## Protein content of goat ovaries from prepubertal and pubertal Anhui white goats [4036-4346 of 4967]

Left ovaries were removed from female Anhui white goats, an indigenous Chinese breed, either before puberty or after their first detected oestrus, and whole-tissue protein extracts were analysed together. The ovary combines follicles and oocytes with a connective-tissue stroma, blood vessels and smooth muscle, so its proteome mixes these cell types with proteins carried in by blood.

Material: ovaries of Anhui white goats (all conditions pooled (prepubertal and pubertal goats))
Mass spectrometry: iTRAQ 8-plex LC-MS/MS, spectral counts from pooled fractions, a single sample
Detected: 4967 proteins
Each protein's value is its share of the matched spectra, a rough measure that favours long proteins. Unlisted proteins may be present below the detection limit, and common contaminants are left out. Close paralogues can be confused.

rank,gene name,protein,amount (ppm)
4036,CD276,CD276 antigen,40
4037,UBE2R2,E2 ubiquitin-conjugating enzyme,40
4038,CHRAC1,Chromatin accessibility complex protein 1,40
4039,LOC102176340,NADP-dependent oxidoreductase domain-containing protein,40
4040,GPT,Alanine aminotransferase 1,40
4041,BRAP,BRCA1-associated protein,40
4042,LSP1,Lymphocyte specific protein 1,40
4043,QSOX2,Sulfhydryl oxidase,40
4044,BCL2L13,BCL2 like 13,40
4045,DPT,Dermatopontin,40
4046,CARD19,Caspase recruitment domain-containing protein 19,40
4047,LOC102182333,Enoyl reductase (ER) domain-containing protein,40
4048,A0A452EP28,Dystrophin,40
4049,SPRYD7,SPRY domain-containing protein 7,40
4050,STX16,Syntaxin-16,40
4051,PAK4,non-specific serine/threonine protein kinase,40
4052,ACTR8,Actin-related protein 8,40
4053,REEP3,Receptor expression-enhancing protein,40
4054,SLC4A7,Anion exchange protein,40
4055,IRF9,Interferon regulatory factor 9,40
4056,FBXO3,F-box only protein 3,40
4057,BRMS1L,BRMS1 like transcriptional repressor,40
4058,MCAT,"Malonyl-CoA-acyl carrier protein transacylase, mitochondrial",40
4059,MRPL22,Large ribosomal subunit protein uL22m,40
4060,GGACT,Gamma-glutamylaminecyclotransferase,40
4061,OGFR,Opioid growth factor receptor,40
4062,UBE2F,E2 NEDD8-conjugating enzyme,40
4063,GNG7,Guanine nucleotide-binding protein subunit gamma,40
4064,COA1,Cytochrome c oxidase assembly factor 1,40
4065,HECTD3,E3 ubiquitin-protein ligase HECTD3,40
4066,WASHC3,WASH complex subunit 3,40
4067,TCEAL4,Transcription elongation factor A like 4,40
4068,TMEM126A,Transmembrane protein 126A,40
4069,COX17,Cytochrome c oxidase copper chaperone,40
4070,SMAP2,Small ArfGAP2,40
4071,WDR54,WD repeat domain 54,40
4072,LOC102184324,single-stranded DNA cytosine deaminase,40
4073,ABCA9,ATP binding cassette subfamily A member 9,40
4074,SLC12A2,Solute carrier family 12 member 2,40
4075,EXTL3,Exostosin-like 3,40
4076,FNBP1,Formin binding protein 1,40
4077,MRPL12,Large ribosomal subunit protein bL12m,40
4078,ZBTB8OS,Protein archease,40
4079,TMEM106B,Transmembrane protein 106B,40
4080,NEDD1,Protein NEDD1,40
4081,CENPV,Centromere protein V,40
4082,MRPL21,Large ribosomal subunit protein bL21m,40
4083,PRCC,Proline rich mitotic checkpoint control factor,40
4084,TCF25,TCF25 ribosome quality control complex subunit,40
4085,PHF10,PHD finger protein 10,40
4086,ARMH3,Armadillo like helical domain containing 3,40
4087,ORC2,Origin recognition complex subunit 2,40
4088,SNX8,Sorting nexin-8,40
4089,PQBP1,Polyglutamine-binding protein 1,40
4090,TXNDC9,Thioredoxin domain-containing protein 9,40
4091,ANGPTL2,Angiopoietin like 2,40
4092,TTC9,Tetratricopeptide repeat protein 9A,40
4093,TMEM120A,Transmembrane protein 120A,40
4094,USP40,Ubiquitin carboxyl-terminal hydrolase 40,40
4095,SLC39A14,Metal cation symporter ZIP14,40
4096,AIF1,Allograft inflammatory factor 1,40
4097,POLR1F,DNA-directed RNA polymerase subunit,40
4098,RBBP9,Serine hydrolase RBBP9,40
4099,ERI3,ERI1 exoribonuclease 3,40
4100,FDFT1,Squalene synthase,40
4101,MRPS26,Small ribosomal subunit protein mS26,40
4102,A0A452E053,Ig-like domain-containing protein,40
4103,IMPACT,Protein IMPACT,40
4104,MAPRE2,Microtubule-associated protein RP/EB family member 2,40
4105,NFIB,Nuclear factor 1,40
4106,FRYL,FRY like transcription coactivator,40
4107,MAN1A1,"alpha-1,2-Mannosidase",40
4108,LOC108636981,Large ribosomal subunit protein uL15m,40
4109,SCAP,Sterol regulatory element-binding protein cleavage-activating protein,40
4110,GRWD1,Glutamate-rich WD repeat-containing protein 1,40
4111,KYAT1,Kynurenine--oxoglutarate transaminase 1,40
4112,SPG7,Mitochondrial inner membrane m-AAA protease component paraplegin,40
4113,RANBP6,Ran-binding protein 6,40
4114,KPNA1,Importin subunit alpha,40
4115,AP1G2,AP-1 complex subunit gamma,40
4116,SRSF5,Serine/arginine-rich splicing factor 5,40
4117,PTPRF,Receptor-type tyrosine-protein phosphatase F,40
4118,EHBP1L1,EH domain binding protein 1 like 1,40
4119,DOCK8,Dedicator of cytokinesis 8,40
4120,INPP5D,"phosphatidylinositol-3,4,5-trisphosphate 5-phosphatase",40
4121,ISCA2,"Iron-sulfur cluster assembly 2 homolog, mitochondrial",40
4122,ARSB,Arylsulfatase B,40
4123,LMO7,LIM domain 7,40
4124,IGSF3,Immunoglobulin superfamily member 3,40
4125,PCDH7,Protocadherin 7,40
4126,C8orf33,Chromosome 8 open reading frame 33,40
4127,TPBG,Trophoblast glycoprotein,40
4128,HDHD3,Haloacid dehalogenase-like hydrolase domain-containing protein 3,40
4129,ZCCHC8,Zinc finger CCHC domain-containing protein 8,40
4130,MICAL3,F-actin monooxygenase,40
4131,A0A452DL58,FH2 domain-containing protein,40
4132,POLR3A,DNA-directed RNA polymerase subunit,40
4133,UPF3B,UPF3B regulator of nonsense mediated mRNA decay,40
4134,A0A8C2NTQ0,TBC1 domain family member 4,40
4135,CPNE8,Copine-8,40
4136,MCM3AP,Germinal-center associated nuclear protein,40
4137,ABI2,Abl interactor 2,40
4138,ACSL4,long-chain-fatty-acid--CoA ligase,40
4139,ERLIN1,Erlin,40
4140,BMP2K,AP2-associated protein kinase 1,40
4141,IFIT2,Interferon induced protein with tetratricopeptide repeats 2,40
4142,OSBPL3,Oxysterol-binding protein,40
4143,ATL2,Atlastin GTPase 2,40
4144,INTS6,Integrator complex subunit 6,40
4145,ACOT8,Acyl-coenzyme A thioesterase 8,40
4146,GAB2,GRB2 associated binding protein 2,40
4147,FARS2,"Phenylalanine--tRNA ligase, mitochondrial",40
4148,FMNL1,Formin like 1,40
4149,DAP3,Small ribosomal subunit protein mS29,40
4150,MYD88,Myeloid differentiation primary response protein MyD88,40
4151,HSD17B8,(3R)-3-hydroxyacyl-CoA dehydrogenase,40
4152,PPP2R5A,Serine/threonine-protein phosphatase 2A 56 kDa regulatory subunit,40
4153,TBC1D10A,TBC1 domain family member 10A,40
4154,TBCEL,Tubulin-specific chaperone cofactor E-like protein,40
4155,SIGLEC1,Sialoadhesin,40
4156,DNAJB2,DnaJ heat shock protein family (Hsp40) member B2,40
4157,HDAC10,Histone deacetylase 10,40
4158,MTSS2,MTSS I-BAR domain containing 2,40
4159,FBXO6,F-box protein 6,40
4160,QRICH1,Glutamine rich 1,40
4161,E2F4,E2F transcription factor 4,40
4162,ATM,Serine-protein kinase ATM,40
4163,NCOA1,Nuclear receptor coactivator,40
4164,CILP2,Cartilage intermediate layer protein 2,40
4165,SEPTIN6,Septin,40
4166,TOP2A,DNA topoisomerase 2,40
4167,ARFGEF2,ARF guanine nucleotide exchange factor 2,40
4168,PTPRD,Receptor-type tyrosine-protein phosphatase delta,40
4169,SMARCD1,SWI/SNF related BAF chromatin remodeling complex subunit D1,40
4170,ELMO2,Engulfment and cell motility 2,40
4171,KIF1B,plus-end-directed kinesin ATPase,40
4172,CPN1,Carboxypeptidase N catalytic chain,40
4173,COG2,Conserved oligomeric Golgi complex subunit 2,40
4174,CNTN1,Contactin-1,40
4175,ENDOD1,Endonuclease domain containing 1,40
4176,NDUFB4,NADH dehydrogenase [ubiquinone] 1 beta subcomplex subunit 4,40
4177,PIGG,Phosphatidylinositol glycan anchor biosynthesis class G (EMM blood group),40
4178,NDUFA6,NADH dehydrogenase [ubiquinone] 1 alpha subcomplex subunit 6,40
4179,STX4,Syntaxin-4,40
4180,ATRX,Transcriptional regulator ATRX,40
4181,SLC4A1AP,Solute carrier family 4 member 1 adaptor protein,40
4182,CWC15,Spliceosome-associated protein CWC15 homolog,40
4183,ATP6V0A2,V-type proton ATPase subunit a,40
4184,EXOG,"Nuclease EXOG, mitochondrial",40
4185,HACL1,2-hydroxyacyl-CoA lyase 1,40
4186,GFM2,"Ribosome-releasing factor 2, mitochondrial",40
4187,MID1,E3 ubiquitin-protein ligase Midline-1,40
4188,ACSF3,"Malonate--CoA ligase ACSF3, mitochondrial",40
4189,MRPS31,Small ribosomal subunit protein mS31,40
4190,DCP1B,5'-(N(7)-methylguanosine 5'-triphospho)-[mRNA] hydrolase,40
4191,HMG20A,High mobility group protein 20A,40
4192,ARX,Homeobox protein ARX,40
4193,CIC,Protein capicua homolog,40
4194,DSG2,Desmoglein 2,40
4195,MCMBP,Mini-chromosome maintenance complex-binding protein,40
4196,PIK3CA,"Phosphatidylinositol 4,5-bisphosphate 3-kinase catalytic subunit alpha isoform",40
4197,ECI2,Enoyl-CoA delta isomerase 2,40
4198,TRAF6,TNF receptor-associated factor,40
4199,GAS6,Growth arrest-specific protein 6,40
4200,GABARAPL2,Gamma-aminobutyric acid receptor-associated protein-like 2,40
4201,ODR4,Protein odr-4 homolog,40
4202,EXOSC1,Exosome complex component CSL4,40
4203,STX17,Syntaxin-17,40
4204,UBE2L6,E2 ubiquitin-conjugating enzyme,40
4205,TOM1L1,Target of myb1 like 1 membrane trafficking protein,40
4206,NUP37,Nucleoporin Nup37,40
4207,ZNF592,Zinc finger protein 592,40
4208,ARMC1,Armadillo repeat-containing protein 1,40
4209,PTX3,Pentraxin-related protein PTX3,40
4210,TRAPPC9,Trafficking protein particle complex subunit 9,40
4211,TIGAR,"Fructose-2,6-bisphosphatase TIGAR",40
4212,PPHLN1,Periphilin 1,40
4213,LSM14B,LSM family member 14B,40
4214,SMC6,Structural maintenance of chromosomes protein 6,40
4215,RINT1,RAD50-interacting protein 1,40
4216,HDAC6,Protein deacetylase HDAC6,40
4217,TRMT2A,tRNA (uracil-5-)-methyltransferase homolog A,40
4218,MGAT1,"Alpha-1,3-mannosyl-glycoprotein 2-beta-N-acetylglucosaminyltransferase",40
4219,TYMS,Thymidylate synthase,40
4220,NOP9,NOP9 nucleolar protein,40
4221,MLYCD,"Malonyl-CoA decarboxylase, mitochondrial",40
4222,SMYD5,Protein-lysine N-trimethyltransferase SMYD5,40
4223,MORF4L1,Mortality factor 4 like 1,40
4224,DPP9,dipeptidyl-peptidase IV,40
4225,ZNF622,Cytoplasmic 60S subunit biogenesis factor ZNF622,40
4226,SCRN3,Secernin 3,40
4227,TBCC,Tubulin-specific chaperone C,40
4228,GTF2E1,General transcription factor IIE subunit 1,40
4229,NBN,Nibrin,40
4230,THG1L,tRNA(His) guanylyltransferase,40
4231,KATNAL1,Multifunctional fusion protein,40
4232,CASP9,Caspase-9,40
4233,TTC17,Tetratricopeptide repeat protein 17,40
4234,ZFYVE1,Zinc finger FYVE domain-containing protein 1,40
4235,CDH3,Cadherin 3,40
4236,EP400,E1A binding protein p400,40
4237,LOC102189098,Lys-63-specific deubiquitinase,40
4238,MRPL9,Large ribosomal subunit protein bL9m,40
4239,PTCD3,Small ribosomal subunit protein mS39,40
4240,LACTB2,Endoribonuclease LACTB2,40
4241,LRRC14,Leucine-rich repeat-containing protein 14,40
4242,PDK1,Protein-serine/threonine kinase,40
4243,DENND1A,DENN domain containing 1A,40
4244,PPCDC,Phosphopantothenoylcysteine decarboxylase,40
4245,TSTD1,Thiosulfate sulfurtransferase like domain containing 1,40
4246,TRAPPC6B,Trafficking protein particle complex subunit 6B,40
4247,GSDMD,Gasdermin D,40
4248,A0A8C2NZ27,Protocadherin gamma-C3,40
4249,STON1,Stonin-1,40
4250,A0A8C2P2K6,Multivesicular body subunit 12A,40
4251,A0A8C2P3Q8,"Fructose-1,6-bisphosphatase 1",40
4252,RIMOC1,RAB7A interacting MON1-CCZ1 complex subunit 1,40
4253,A0A8C2PIX0,Core-binding factor subunit beta,40
4254,SHTN1,Shootin-1,40
4255,GTF2F2,General transcription factor IIF subunit 2,40
4256,A0A8C2QYV3,Small ribosomal subunit protein bS16m,40
4257,A0A8C2QZE5,Galactosylgalactosylxylosylprotein 3-beta-glucuronosyltransferase,40
4258,A0A8C2R5D4,Arsenite methyltransferase,40
4259,A0A8C2RB32,MIF4G domain-containing protein,40
4260,A0A8C2RB55,Thiamine-triphosphatase,40
4261,A0A8C2NR68,Aprataxin and PNK-like factor,40
4262,ARHGEF11,Rho guanine nucleotide exchange factor 11,40
4263,BORCS5,BLOC-1-related complex subunit 5,40
4264,TARS2,"Probable threonine--tRNA ligase, cytoplasmic",40
4265,LRRC41,Leucine-rich repeat-containing protein 41,40
4266,IMP4,IMP U3 small nucleolar ribonucleoprotein 4,40
4267,MAPKAPK2,non-specific serine/threonine protein kinase,40
4268,LOC102179594,Aromatic amino acid beta-eliminating lyase/threonine aldolase domain-containing protein,40
4269,CBR4,3-oxoacyl-[acyl-carrier-protein] reductase,40
4270,PARL,"Presenilin-associated rhomboid-like protein, mitochondrial",40
4271,UNC119B,Protein unc-119 homolog A,40
4272,PATL1,Protein PAT1 homolog 1,40
4273,ADAMTS13,A disintegrin and metalloproteinase with thrombospondin motifs 13,40
4274,DSN1,DSN1 component of MIS12 kinetochore complex,40
4275,HACE1,E3 ubiquitin-protein ligase HACE1,40
4276,MOCS1,Molybdenum cofactor biosynthesis protein 1,40
4277,SMG8,Nonsense-mediated mRNA decay factor SMG8,40
4278,CYP27B1,tRNA (guanine-N(7)-)-methyltransferase,40
4279,A0A8C2RHE2,Dedicator of cytokinesis protein 2,40
4280,BBS1,Bardet-Biedl syndrome 1,40
4281,GGA1,"Golgi associated, gamma adaptin ear containing, ARF binding protein 1",40
4282,FADD,FAS-associated death domain protein,40
4283,CCDC134,Coiled-coil domain containing 134,40
4284,COL2A1,Collagen type II alpha 1 chain,40
4285,CMPK1,UMP-CMP kinase,40
4286,GABPB1,GA binding protein transcription factor subunit beta 1,40
4287,SMAD1,Mothers against decapentaplegic homolog,40
4288,COLGALT2,Collagen beta(1-O)galactosyltransferase 2,40
4289,PTGES2,Prostaglandin E synthase 2,40
4290,BPGM,Phosphoglycerate mutase,40
4291,UPRT,Uracil phosphoribosyltransferase homolog,40
4292,MAGED1,MAGE family member D1,40
4293,RETREG3,Reticulophagy regulator family member 3,40
4294,DLG3,Discs large MAGUK scaffold protein 3,40
4295,MFN1,Mitofusin 1,40
4296,CDK4,Cyclin-dependent kinase 4,40
4297,TIAL1,Nucleolysin TIAR,40
4298,RNF2,E3 ubiquitin-protein ligase RING2,40
4299,PPIC,Peptidyl-prolyl cis-trans isomerase,40
4300,A0A8C2S0S3,LIM and senescent cell antigen-like-containing domain protein,40
4301,A0A8C2SHD1,"Cysteine--tRNA ligase, cytoplasmic",40
4302,A0A8C2SDZ5,Supervillin,40
4303,SGPL1,Sphingosine-1-phosphate lyase 1,40
4304,CDC42EP1,CDC42 effector protein 1,40
4305,IFT122,Intraflagellar transport protein 122 homolog,40
4306,TESK2,dual-specificity kinase,40
4307,ABL1,Tyrosine-protein kinase,40
4308,NAB2,NGFI-A binding protein 2,40
4309,A0A8C2SD16,Glycosyl hydrolases family 39 N-terminal catalytic domain-containing protein,40
4310,AATF,Apoptosis antagonizing transcription factor,40
4311,SLC12A9,Solute carrier family 12 member 9,40
4312,MROH1,Maestro heat like repeat family member 1,40
4313,EEF1E1,Eukaryotic translation elongation factor 1 epsilon-1,40
4314,PREPL,Prolyl endopeptidase,40
4315,SRGAP2,SLIT-ROBO Rho GTPase-activating protein 2,40
4316,TRIM14,Tripartite motif containing 14,40
4317,TIMM10B,Mitochondrial import inner membrane translocase subunit,40
4318,TDRD3,Tudor domain-containing protein 3,40
4319,ABCD1,ATP binding cassette subfamily D member 1,40
4320,A0A452FCZ9,Heparan-sulfate 6-O-sulfotransferase,40
4321,TAOK3,Serine/threonine-protein kinase TAO3,40
4322,EMC7,Endoplasmic reticulum membrane protein complex subunit 7,40
4323,MAZ,Myc-associated zinc finger protein,40
4324,SYAP1,Synapse-associated protein 1,40
4325,CEBPZ,CCAAT/enhancer-binding protein zeta,40
4326,ITPRIP,"Inositol 1,4,5-trisphosphate receptor-interacting protein",40
4327,MON1B,Vacuolar fusion protein MON1 homolog,40
4328,SORL1,Sortilin-related receptor,40
4329,NFU1,"NFU1 iron-sulfur cluster scaffold homolog, mitochondrial",40
4330,MKRN2,E3 ubiquitin-protein ligase makorin-2,40
4331,DNAJC11,DnaJ homolog subfamily C member 11,40
4332,THEM6,Protein THEM6,40
4333,SAP130,Sin3A associated protein 130,40
4334,ZNF185,Zinc finger protein 185 with LIM domain,40
4335,ITGA4,Integrin subunit alpha 4,40
4336,TRAPPC12,Trafficking protein particle complex subunit 12,40
4337,CASP8,Caspase-8,40
4338,XRN1,5'-3' exoribonuclease 1,40
4339,KDM2A,[histone H3]-dimethyl-L-lysine(36) demethylase,40
4340,MME,Neprilysin,40
4341,CDH1,Cadherin-1,40
4342,A0A452F3L0,Ig-like domain-containing protein,40
4343,PARN,Poly(A)-specific ribonuclease PARN,40
4344,A0A8C2PBU7,Tyrosine-protein kinase,40
4345,A0A8C2RCJ6,Sushi domain-containing protein,40
4346,RAB34,Ras-related protein Rab-36,40